PPP1R12B protein phosphatase 1, regulatory subunit 12B in Equus caballus

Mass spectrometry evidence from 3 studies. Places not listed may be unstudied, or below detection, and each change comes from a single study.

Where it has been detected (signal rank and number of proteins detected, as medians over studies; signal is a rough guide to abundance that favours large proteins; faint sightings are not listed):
- left ventricle  rank 510 of 4500 (1 study)
- right ventricle  rank 520 of 4600 (1 study)
- left atrium  rank 580 of 4500 (1 study)
- superficial digital flexor tendon  rank 1200 of 4600 (1 study)
- common digital extensor tendon  rank 1200 of 3800 (1 study)
- deep digital flexor tendon  rank 1300 of 3900 (1 study)
- right atrium  rank 1300 of 3900 (2 studies, 610 to 2000)